pmm2, Phosphomannomutase in Salmo salar

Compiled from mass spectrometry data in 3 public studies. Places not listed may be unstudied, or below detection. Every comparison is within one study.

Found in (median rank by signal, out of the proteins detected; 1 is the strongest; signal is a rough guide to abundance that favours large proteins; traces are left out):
  pituitary gland [rank 500 of 9400 (1 study)]
  foodcrust [rank 110 of 190 (1 study)]
  telencephalon [rank 870 of 9700 (1 study)]
  skin mucus [rank 310 of 860 (1 study)]
  medulla oblongata [rank 1100 of 9100 (1 study)]
  cerebellum [rank 1200 of 9300 (1 study)]
  optic tectum [rank 1200 of 9400 (1 study)]